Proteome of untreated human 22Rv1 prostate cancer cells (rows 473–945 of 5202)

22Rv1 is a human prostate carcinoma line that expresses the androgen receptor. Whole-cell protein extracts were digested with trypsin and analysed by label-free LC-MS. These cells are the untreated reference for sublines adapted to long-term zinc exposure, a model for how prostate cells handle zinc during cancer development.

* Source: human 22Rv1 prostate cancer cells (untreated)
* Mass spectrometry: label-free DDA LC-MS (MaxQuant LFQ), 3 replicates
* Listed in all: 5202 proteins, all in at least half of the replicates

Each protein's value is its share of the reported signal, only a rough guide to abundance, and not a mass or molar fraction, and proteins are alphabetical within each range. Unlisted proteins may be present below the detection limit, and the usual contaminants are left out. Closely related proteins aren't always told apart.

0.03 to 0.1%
Gene,Protein name
ACACA,Acetyl-CoA carboxylase 1
ACADM,"Medium-chain specific acyl-CoA dehydrogenase, mitochondrial"
ACIN1,Apoptotic chromatin condensation inducer in the nucleus
ALDH6A1,"Methylmalonate-semialdehyde/malonate-semialdehyde dehydrogenase [acylating], mitochondrial"
ALDH7A1,Alpha-aminoadipic semialdehyde dehydrogenase
ALYREF,THO complex subunit 4
ANXA4,Annexin A4
APEH,Acylamino-acid-releasing enzyme
ARCN1,Coatomer subunit delta
ASNS,Asparagine synthetase [glutamine-hydrolyzing]
ATP5MG,"ATP synthase F(0) complex subunit g, mitochondrial"
B4DLN1,Mitochondrial dicarboxylate carrier
BCAP31,B-cell receptor-associated protein 31
BCAT2,"Branched-chain-amino-acid aminotransferase, mitochondrial"
C1QBP,"Complement component 1 Q subcomponent-binding protein, mitochondrial"
CAP1,Adenylyl cyclase-associated protein 1
CBX3,Chromobox protein homolog 3
CHD4,Chromodomain-helicase-DNA-binding protein 4
CNOT1,CCR4-NOT transcription complex subunit 1
COMT,Catechol O-methyltransferase
COPG1,Coatomer subunit gamma-1
CTNND1,Catenin delta-1
CTSD,Cathepsin D
DDAH1,"N(G),N(G)-dimethylarginine dimethylaminohydrolase 1"
DEK,Protein DEK
DHX30,ATP-dependent RNA helicase DHX30
DIABLO,Diablo IAP-binding mitochondrial protein
DKC1,H/ACA ribonucleoprotein complex subunit DKC1
DLAT,"Dihydrolipoyllysine-residue acetyltransferase component of pyruvate dehydrogenase complex, mitochondrial"
EIF2S1,Eukaryotic translation initiation factor 2 subunit 1
EIF2S3/EIF2S3B,Eukaryotic translation initiation factor 2 subunit 3
EIF3L,Eukaryotic translation initiation factor 3 subunit L
EPHX1,Epoxide hydrolase 1
ERH,Enhancer of rudimentary homolog
EZR,Ezrin
FAM162A,Protein FAM162A
FARSB,Phenylalanine--tRNA ligase beta subunit
GAA,Lysosomal alpha-glucosidase
HADH,"Hydroxyacyl-coenzyme A dehydrogenase, mitochondrial"
HDLBP,Vigilin
HK1,Hexokinase-1
HMGN2,Non-histone chromosomal protein HMG-17
HNRNPH3,Heterogeneous nuclear ribonucleoprotein H3
HNRNPUL1,Heterogeneous nuclear ribonucleoprotein U-like protein 1
HNRNPUL2,Heterogeneous nuclear ribonucleoprotein U-like protein 2
IPO5,Importin-5
KARS1,Lysine--tRNA ligase
KTN1,Kinectin
LUC7L2,Putative RNA-binding protein Luc7-like 2
MAGOHB/MAGOH,Protein mago nashi homolog 2
MAP1B,Microtubule-associated protein 1B
MAPRE1,Microtubule-associated protein RP/EB family member 1
MARS1,"Methionine--tRNA ligase, cytoplasmic"
MCM2,DNA replication licensing factor MCM2
MIF,Macrophage migration inhibitory factor
MT-CO2,Cytochrome c oxidase subunit 2
MTCH2,Mitochondrial carrier homolog 2
MTDH,Protein LYRIC
NAMPT,Nicotinamide phosphoribosyltransferase
NAPA,Alpha-soluble NSF attachment protein
NAXE,NAD(P)H-hydrate epimerase
NDUFA9,"NADH dehydrogenase [ubiquinone] 1 alpha subcomplex subunit 9, mitochondrial"
NUDC,Nuclear migration protein nudC
NUDT21,Cleavage and polyadenylation specificity factor subunit 5
OGDH,2-oxoglutarate dehydrogenase complex component E1
PAPSS1,Bifunctional 3'-phosphoadenosine 5'-phosphosulfate synthase 1
PGAM5,"Serine/threonine-protein phosphatase PGAM5, mitochondrial"
PNP,Purine nucleoside phosphorylase
PRPF19,Pre-mRNA-processing factor 19
PSAP,Prosaposin
PSMA1,Proteasome subunit alpha type-1
PSMC3,26S proteasome regulatory subunit 6A
PSMC4,26S proteasome regulatory subunit 6B
PSMC5,26S proteasome regulatory subunit 8
PSMC6,26S proteasome regulatory subunit 10B
PSME2,Proteasome activator complex subunit 2
PUF60,Poly(U)-binding-splicing factor PUF60
QARS1,Glutamine--tRNA ligase
RAB11B/RAB11A,Ras-related protein Rab-11B
RAB2A,Ras-related protein Rab-2A
RAB5C,Ras-related protein Rab-5C
RCC2,Protein RCC2
RNPEP,Aminopeptidase B
RO60,RNA-binding protein RO60
RPL18A,Large ribosomal subunit protein eL20
RPL22,Large ribosomal subunit protein eL22
RPL28,Large ribosomal subunit protein eL28
RPL29,Large ribosomal subunit protein eL29
RPL34,Large ribosomal subunit protein eL34
RPL35A,Large ribosomal subunit protein eL33
RPLP1,Large ribosomal subunit protein P1
RPS15,Small ribosomal subunit protein uS19
RPS17,Small ribosomal subunit protein eS17
RPS26/RPS26P11,Small ribosomal subunit protein eS26
RPS27,Small ribosomal subunit protein eS27
RPS5,Small ribosomal subunit protein uS7
RSL1D1,Ribosomal L1 domain-containing protein 1
SARG,Specifically androgen-regulated gene protein
SARS1,"Serine--tRNA ligase, cytoplasmic"
SDHB,"Succinate dehydrogenase [ubiquinone] iron-sulfur subunit, mitochondrial"
SERPINB6,Serpin B6
SLC25A13,"Electrogenic aspartate/glutamate antiporter SLC25A13, mitochondrial"
SMC1A,Structural maintenance of chromosomes protein 1A
SMC3,Structural maintenance of chromosomes protein 3
SNRNP70,U1 small nuclear ribonucleoprotein 70 kDa
SNRPD2,Small nuclear ribonucleoprotein Sm D2
SNRPN/SNRPB,Small nuclear ribonucleoprotein-associated protein N
SPTBN1,"Spectrin beta chain, non-erythrocytic 1"
SRSF1,Serine/arginine-rich splicing factor 1
SRSF6,Serine/arginine-rich splicing factor 6
SRSF7,Serine/arginine-rich splicing factor 7
STRAP,Serine-threonine kinase receptor-associated protein
SUCLG2,"Succinate--CoA ligase [GDP-forming] subunit beta, mitochondrial"
THRAP3,Thyroid hormone receptor-associated protein 3
TRA2B,Transformer-2 protein homolog beta
TUBB3,Tubulin beta-3 chain
TXNDC5,Thioredoxin domain-containing protein 5
UBE2I,SUMO-conjugating enzyme UBC9
UBE2L3,Ubiquitin-conjugating enzyme E2 L3
UBR4,E3 ubiquitin-protein ligase UBR4
VPS35,Vacuolar protein sorting-associated protein 35
XPO7,Exportin-7

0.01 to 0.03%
Symbol,Description
A0A096LPI6,
A0A1W2PNV4,Actin-related protein 2/3 complex subunit 1A
ABCD3,ATP-binding cassette sub-family D member 3
ABCE1,ATP-binding cassette sub-family E member 1
ABHD10,"Palmitoyl-protein thioesterase ABHD10, mitochondrial"
ABHD11,sn-1-specific diacylglycerol lipase ABHD11
ABRACL,Costars family protein ABRACL
ACAA1,"3-ketoacyl-CoA thiolase, peroxisomal"
ACAD9,"Complex I assembly factor ACAD9, mitochondrial"
ACAT2,"Acetyl-CoA acetyltransferase, cytosolic"
ACO1,Cytoplasmic aconitate hydratase
ACTL6A,Actin-like protein 6A
ACTR2,Actin-related protein 2
ACTR3,Actin-related protein 3
ADH5,Alcohol dehydrogenase class-3
AFG3L2,Mitochondrial inner membrane m-AAA protease component AFG3L2
AHCYL1,S-adenosylhomocysteine hydrolase-like protein 1
AHSA1,Activator of 90 kDa heat shock protein ATPase homolog 1
AIMP1,Aminoacyl tRNA synthase complex-interacting multifunctional protein 1
AK1,Adenylate kinase isoenzyme 1
AK4,"Adenylate kinase 4, mitochondrial"
AKAP9,A-kinase anchor protein 9
AKR1C3,Aldo-keto reductase family 1 member C3
ALDH1L2,Mitochondrial 10-formyltetrahydrofolate dehydrogenase
ALDH4A1,"Delta-1-pyrroline-5-carboxylate dehydrogenase, mitochondrial"
ALDOC,Fructose-bisphosphate aldolase C
ANXA11,Annexin A11
ANXA7,Annexin A7
AP2A1,AP-2 complex subunit alpha-1
ARF4,ADP-ribosylation factor 4
ARHGAP1,Rho GTPase-activating protein 1
ARHGDIA,Rho GDP-dissociation inhibitor 1
ARPC4,Actin-related protein 2/3 complex subunit 4
ATAD3A,ATPase family AAA domain-containing protein 3A
ATL3,Atlastin-3
ATP5F1D,"ATP synthase F(1) complex subunit delta, mitochondrial"
ATP6V1B2,"V-type proton ATPase subunit B, brain isoform"
ATXN2L,Ataxin-2-like protein
BAG6,Large proline-rich protein BAG6
BCLAF1,Bcl-2-associated transcription factor 1
BDH1,"D-beta-hydroxybutyrate dehydrogenase, mitochondrial"
BLVRB,Flavin reductase (NADPH)
BPNT1,"3'(2'),5'-bisphosphate nucleotidase 1"
CAD,Multifunctional protein CAD
CALU,Calumenin
CAPN1,Calpain-1 catalytic subunit
CAPZA1,F-actin-capping protein subunit alpha-1
CAPZB,F-actin-capping protein subunit beta
CBR1,Carbonyl reductase [NADPH] 1
CBX5,Chromobox protein homolog 5
CCDC51,Mitochondrial potassium channel
CDC37,Hsp90 co-chaperone Cdc37
CDC5L,Cell division cycle 5-like protein
CDK2,Cyclin-dependent kinase 2
CDV3,Protein CDV3 homolog
CKAP5,Cytoskeleton-associated protein 5
CLIP1,CAP-Gly domain-containing linker protein 1
CMPK1,UMP-CMP kinase
COPS2,COP9 signalosome complex subunit 2
COPS4,COP9 signalosome complex subunit 4
CORO1B,Coronin-1B
COX5A,"Cytochrome c oxidase subunit 5A, mitochondrial"
COX5B,"Cytochrome c oxidase subunit 5B, mitochondrial"
CPNE3,Copine-3
CPT2,"Carnitine O-palmitoyltransferase 2, mitochondrial"
CSNK2A1/CSNK2A3,Casein kinase II subunit alpha
CSTB,Cystatin-B
CTTN,Src substrate cortactin
CUL4B,Cullin-4B
CYB5R1,NADH-cytochrome b5 reductase 1
CYB5R3,NADH-cytochrome b5 reductase 3
CYC1,"Cytochrome c1, heme protein, mitochondrial"
CYFIP1,Cytoplasmic FMR1-interacting protein 1
CYP51A1,Lanosterol 14-alpha demethylase
DBN1,Drebrin
DCTN1,Dynactin subunit 1
DCXR,L-xylulose reductase
DDX46,Probable ATP-dependent RNA helicase DDX46
DDX6,Probable ATP-dependent RNA helicase DDX6
DIAPH1,Protein diaphanous homolog 1
DLST,"Dihydrolipoyllysine-residue succinyltransferase component of 2-oxoglutarate dehydrogenase complex, mitochondrial"
DNM1L,Dynamin-1-like protein
DNM2,Dynamin-2
DPP7,Dipeptidyl peptidase 2
DSTN,Destrin
DTYMK,Thymidylate kinase
DUT,"Deoxyuridine 5'-triphosphate nucleotidohydrolase, mitochondrial"
ECPAS,Proteasome adapter and scaffold protein ECM29
EDC4,Enhancer of mRNA-decapping protein 4
EEF1B2,Elongation factor 1-beta
EIF2S2,Eukaryotic translation initiation factor 2 subunit 2
EIF3D,Eukaryotic translation initiation factor 3 subunit D
EIF3E,Eukaryotic translation initiation factor 3 subunit E
EIF3F,Eukaryotic translation initiation factor 3 subunit F
EIF3G,Eukaryotic translation initiation factor 3 subunit G
EIF3I,Eukaryotic translation initiation factor 3 subunit I
EIF4G2,Eukaryotic translation initiation factor 4 gamma 2
EIF4H,Eukaryotic translation initiation factor 4H
EIF5B,Eukaryotic translation initiation factor 5B
EMD,Emerin
ENSA,Alpha-endosulfine
EPM2AIP1,EPM2A-interacting protein 1
ERP44,Endoplasmic reticulum resident protein 44
ESD,S-formylglutathione hydrolase
EWSR1,RNA-binding protein EWS
F8W031,DUF3456 domain-containing protein
FAM120A,Constitutive coactivator of PPAR-gamma-like protein 1
FARSA,Phenylalanine--tRNA ligase alpha subunit
FDFT1,Squalene synthase
FEN1,Flap endonuclease 1
FIS1,Mitochondrial fission 1 protein
FLOT2,Flotillin-2
FUBP3,Far upstream element-binding protein 3
FXR1,RNA-binding protein FXR1
G3BP2,Ras GTPase-activating protein-binding protein 2
GBE1,"1,4-alpha-glucan-branching enzyme"
GDI1,Rab GDP dissociation inhibitor alpha
GGCT,Gamma-glutamylcyclotransferase
GLOD4,Glyoxalase domain-containing protein 4
GLRX3,Glutaredoxin-3
GNS,N-acetylglucosamine-6-sulfatase
GOLGB1,Golgin subfamily B member 1
GRHPR,Glyoxylate reductase/hydroxypyruvate reductase
GSPT1,Eukaryotic peptide chain release factor GTP-binding subunit ERF3A
GSS,Glutathione synthetase
GSTK1,Glutathione S-transferase kappa 1
GSTO1,Glutathione S-transferase omega-1
H1-10,Histone H1.10
HARS1,"Histidine--tRNA ligase, cytoplasmic"
HCFC1,Host cell factor 1
HDAC1,Histone deacetylase 1
HEBP2,Heme-binding protein 2
HEXB,Beta-hexosaminidase subunit beta
HIBADH,"3-hydroxyisobutyrate dehydrogenase, mitochondrial"
HINT1,Adenosine 5'-monophosphoramidase HINT1
HMGB3,High mobility group protein B3
HNRNPA3,Heterogeneous nuclear ribonucleoprotein A3
HPRT1,Hypoxanthine-guanine phosphoribosyltransferase
HSD17B12,Very-long-chain 3-oxoacyl-CoA reductase
HSDL2,Hydroxysteroid dehydrogenase-like protein 2
HSPH1,Heat shock protein 105 kDa
HUWE1,E3 ubiquitin-protein ligase HUWE1
IDH3A,"Isocitrate dehydrogenase [NAD] subunit alpha, mitochondrial"
IPO7,Importin-7
iRT-fusion-cRAP,
IVD,"Isovaleryl-CoA dehydrogenase, mitochondrial"
JUP,Junction plakoglobin
LAMP1,Lysosome-associated membrane glycoprotein 1
LAP3,Cytosol aminopeptidase
LARP1,La-related protein 1
LASP1,LIM and SH3 domain protein 1
LETM1,Mitochondrial proton/calcium exchanger protein
LIMA1,LIM domain and actin-binding protein 1
LMAN2,Vesicular integral-membrane protein VIP36
LRBA,Lipopolysaccharide-responsive and beige-like anchor protein
LRRC47,Leucine-rich repeat-containing protein 47
LRRC59,Leucine-rich repeat-containing protein 59
LTA4H,Leukotriene A-4 hydrolase
MARCKSL1,MARCKS-related protein
MAT2A,S-adenosylmethionine synthase isoform type-2
MCCC1,"Methylcrotonoyl-CoA carboxylase subunit alpha, mitochondrial"
MDC1,Mediator of DNA damage checkpoint protein 1
ME2,"NAD-dependent malic enzyme, mitochondrial"
MIA3,Transport and Golgi organization protein 1 homolog
MKI67,Proliferation marker protein Ki-67
MLEC,Malectin
MMAB,Corrinoid adenosyltransferase MMAB
MOGS,Mannosyl-oligosaccharide glucosidase
MRTO4,mRNA turnover protein 4 homolog
MTA2,Metastasis-associated protein MTA2
MVP,Major vault protein
MYH10,Myosin-10
MYO1C,Unconventional myosin-Ic
NAA15,"N-alpha-acetyltransferase 15, NatA auxiliary subunit"
NAT10,RNA cytidine acetyltransferase
NDRG1,Protein NDRG1
NDUFA8,NADH dehydrogenase [ubiquinone] 1 alpha subcomplex subunit 8
NDUFAB1,"Acyl carrier protein, mitochondrial"
NDUFS2,"NADH dehydrogenase [ubiquinone] iron-sulfur protein 2, mitochondrial"
NDUFS3,"NADH dehydrogenase [ubiquinone] iron-sulfur protein 3, mitochondrial"
NIPSNAP3A,Protein NipSnap homolog 3A
NME3,Nucleoside diphosphate kinase 3
NNT,"NAD(P) transhydrogenase, mitochondrial"
NOP2,28S rRNA (cytosine(4447)-C(5))-methyltransferase
NSF,Vesicle-fusing ATPase
NSFL1C,NSFL1 cofactor p47
NSUN2,RNA cytosine C(5)-methyltransferase NSUN2
NUCB1,Nucleobindin-1
NUCKS1,Nuclear ubiquitous casein and cyclin-dependent kinase substrate 1
NUP155,Nuclear pore complex protein Nup155
NUP93,Nuclear pore complex protein Nup93
NUTF2,Nuclear transport factor 2
OPLAH,5-oxoprolinase
OSBP,Oxysterol-binding protein 1
OSBPL8,Oxysterol-binding protein-related protein 8
OTUB1,Ubiquitin thioesterase OTUB1
PABPC4,Polyadenylate-binding protein 4
PAK2,Serine/threonine-protein kinase PAK 2
PBLD,Phenazine biosynthesis-like domain-containing protein
PCBD1,Pterin-4-alpha-carbinolamine dehydratase
PCMT1,Protein-L-isoaspartate(D-aspartate) O-methyltransferase
PCNP,PEST proteolytic signal-containing nuclear protein
PDAP1,28 kDa heat- and acid-stable phosphoprotein
PDHA1,"Pyruvate dehydrogenase E1 component subunit alpha, somatic form, mitochondrial"
PDHB,"Pyruvate dehydrogenase E1 component subunit beta, mitochondrial"
PDS5A,Sister chromatid cohesion protein PDS5 homolog A
PFKL,"ATP-dependent 6-phosphofructokinase, liver type"
PFKM,"ATP-dependent 6-phosphofructokinase, muscle type"
PGAM2,Phosphoglycerate mutase 2
PGLS,6-phosphogluconolactonase
PGM1,Phosphoglucomutase-1
PGRMC1,Membrane-associated progesterone receptor component 1
PKP3,Plakophilin-3
PLPP1,Phospholipid phosphatase 1
PMPCA,Mitochondrial-processing peptidase subunit alpha
PMVK,Phosphomevalonate kinase
PNPT1,"Polyribonucleotide nucleotidyltransferase 1, mitochondrial"
PPM1G,Protein phosphatase 1G
PPP1CA,Serine/threonine-protein phosphatase PP1-alpha catalytic subunit
PPP1R7,Protein phosphatase 1 regulatory subunit 7
PPP2R2A,Serine/threonine-protein phosphatase 2A 55 kDa regulatory subunit B alpha isoform
PPP3CA,Protein phosphatase 3 catalytic subunit alpha
PRKACA,cAMP-dependent protein kinase catalytic subunit alpha
PRKAR2A,cAMP-dependent protein kinase type II-alpha regulatory subunit
PRPF6,Pre-mRNA-processing factor 6
PRRC2C,Protein PRRC2C
PSMA2,Proteasome subunit alpha type-2
PSMA3,Proteasome subunit alpha type-3
PSMA4,Proteasome subunit alpha type-4
PSMA5,Proteasome subunit alpha type-5
PSMA6,Proteasome subunit alpha type-6
PSMB1,Proteasome subunit beta type-1
PSMB2,Proteasome subunit beta type-2
PSMB5,Proteasome subunit beta type-5
PSMD1,26S proteasome non-ATPase regulatory subunit 1
PSMD12,26S proteasome non-ATPase regulatory subunit 12
PSMD13,26S proteasome non-ATPase regulatory subunit 13
PSMD6,26S proteasome non-ATPase regulatory subunit 6
PSMD7,26S proteasome non-ATPase regulatory subunit 7
PSPC1,Paraspeckle component 1
PTCD1,"Pentatricopeptide repeat-containing protein 1, mitochondrial"
PTMS,Parathymosin
PYCR1,"Pyrroline-5-carboxylate reductase 1, mitochondrial"
PYM1,Partner of Y14 and mago
RAB10,Ras-related protein Rab-10
RAB14,Ras-related protein Rab-14
RAC1,Ras-related C3 botulinum toxin substrate 1
RALY,RNA-binding protein Raly
RANBP1,Ran-specific GTPase-activating protein
RANBP2,E3 SUMO-protein ligase RanBP2
RANGAP1,Ran GTPase-activating protein 1
RBBP7,Histone-binding protein RBBP7
RBM12,RNA-binding protein 12
RBM25,RNA-binding protein 25
RBM3,RNA-binding protein 3
RBM39,RNA-binding protein 39
RBM8A,RNA-binding protein 8A
RCC1,Regulator of chromosome condensation
RHOA,Transforming protein RhoA
RNH1,Ribonuclease inhibitor
RPA1,Replication protein A 70 kDa DNA-binding subunit
RPL22L1,Ribosomal protein eL22-like
RPL32,Large ribosomal subunit protein eL32
RPS23,Small ribosomal subunit protein uS12
RPS28,Small ribosomal subunit protein eS28
RRBP1,Ribosome-binding protein 1
RRM1,Ribonucleoside-diphosphate reductase large subunit
RTRAF,"RNA transcription, translation and transport factor protein"
SACM1L,Phosphatidylinositol-3-phosphatase SAC1
SAFB,Scaffold attachment factor B1
SAR1A,Small COPII coat GTPase SAR1A
SART3,"Spliceosome associated factor 3, U4/U6 recycling protein"
SCRIB,Protein scribble homolog
SEC22B,Vesicle-trafficking protein SEC22b
SEC24C,Protein transport protein Sec24C
SEC31A,Protein transport protein Sec31A
SEC61A1,Protein transport protein Sec61 subunit alpha isoform 1
SELENBP1,Methanethiol oxidase
SEPTIN11,Septin-11
SEPTIN2,Septin-2
SEPTIN7,Septin-7
SERPINH1,Serpin H1
SF1,Splicing factor 1
SF3A3,Splicing factor 3A subunit 3
SFXN1,Sideroflexin-1
SLC4A2,Anion exchange protein 2
SLIRP,"SRA stem-loop-interacting RNA-binding protein, mitochondrial"
SMARCC2,SWI/SNF complex subunit SMARCC2
SMCHD1,Structural maintenance of chromosomes flexible hinge domain-containing protein 1
SNRPA,U1 small nuclear ribonucleoprotein A
SNRPA1,U2 small nuclear ribonucleoprotein A'
SNRPD1,Small nuclear ribonucleoprotein Sm D1
SNRPE,Small nuclear ribonucleoprotein E
SNU13,NHP2-like protein 1
SOD2,"Superoxide dismutase [Mn], mitochondrial"
SORD,Sorbitol dehydrogenase
SRP68,Signal recognition particle subunit SRP68
SRRT,Serrate RNA effector molecule homolog
SRSF10,Serine/arginine-rich splicing factor 10
SRSF2,Serine/arginine-rich splicing factor 2
SRSF9,Serine/arginine-rich splicing factor 9
STOML2,"Stomatin-like protein 2, mitochondrial"
STT3A,Dolichyl-diphosphooligosaccharide--protein glycosyltransferase subunit STT3A
STT3B,Dolichyl-diphosphooligosaccharide--protein glycosyltransferase subunit STT3B
STUB1,E3 ubiquitin-protein ligase CHIP
SUB1,Activated RNA polymerase II transcriptional coactivator p15
SUCLG1,"Succinate--CoA ligase [ADP/GDP-forming] subunit alpha, mitochondrial"
SUMO2,Small ubiquitin-related modifier 2
TARDBP,TAR DNA-binding protein 43
TARS1,"Threonine--tRNA ligase 1, cytoplasmic"
TCEA1,Transcription elongation factor A protein 1
TECR,Very-long-chain enoyl-CoA reductase
TFG,Protein TFG
TFRC,Transferrin receptor protein 1
THUMPD1,THUMP domain-containing protein 1
TIMM44,Mitochondrial import inner membrane translocase subunit TIM44
TKFC,Triokinase/FMN cyclase
TMED4,Transmembrane emp24 domain-containing protein 4
TMSB10,Thymosin beta-10
TNPO1,Transportin-1
TOMM40,Mitochondrial import receptor subunit TOM40 homolog
TOP1,DNA topoisomerase 1
TP53BP2,Apoptosis-stimulating of p53 protein 2
TPD52,Tumor protein D52
TPP2,Tripeptidyl-peptidase 2
TRIM25,E3 ubiquitin/ISG15 ligase TRIM25
TTLL12,Tubulin--tyrosine ligase-like protein 12
TUBB6,Tubulin beta-6 chain
TUBB8/TUBB8B,Tubulin beta-8 chain
TXNL1,Thioredoxin-like protein 1
TXNRD1,"Thioredoxin reductase 1, cytoplasmic"
TXNRD2,"Thioredoxin reductase 2, mitochondrial"
U2AF2,Splicing factor U2AF 65 kDa subunit
U2SURP,U2 snRNP-associated SURP motif-containing protein
UBA2,SUMO-activating enzyme subunit 2
UBA6,Ubiquitin-like modifier-activating enzyme 6
UBAP2L,Ubiquitin-associated protein 2-like
UBE2V1,Ubiquitin-conjugating enzyme E2 variant 1
UBQLN1,Ubiquilin-1
UBTF,Nucleolar transcription factor 1
UGGT1,UDP-glucose:glycoprotein glucosyltransferase 1
UGP2,UTP--glucose-1-phosphate uridylyltransferase
UMPS,Uridine 5'-monophosphate synthase
UPF1,Regulator of nonsense transcripts 1
UQCRB,Cytochrome b-c1 complex subunit 7
USP7,Ubiquitin carboxyl-terminal hydrolase 7
VAPA,Vesicle-associated membrane protein-associated protein A
VGF,Neurosecretory protein VGF
VIL1,Villin-1
WARS1,"Tryptophan--tRNA ligase, cytoplasmic"
XRN2,5'-3' exoribonuclease 2